## Staphylococcus aureus SAOUHSC_02388 (HTH arsR-type domain-containing protein)

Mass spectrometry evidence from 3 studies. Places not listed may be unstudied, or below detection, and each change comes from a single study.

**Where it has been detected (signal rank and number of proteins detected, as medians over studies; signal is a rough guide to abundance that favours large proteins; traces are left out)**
cultured cells; #870 of 1600 (2 studies, 710 to 1000)

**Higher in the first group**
3.13 µM I16 vs DMSO, exponential phase, in Staphylococcus aureus NCTC 8325 cultures in exponential growth phase: 1.6x (n=3)
3.13 µM I16 vs DMSO, stationary phase, in Staphylococcus aureus NCTC 8325 cultures in stationary growth phase: 1.9x (n=3)

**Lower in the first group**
monensin-resistant mutant 3 vs susceptible parent strain, in Staphylococcus aureus USA300 JE2 strains grown in Mueller-Hinton broth: 1.4x (n=2)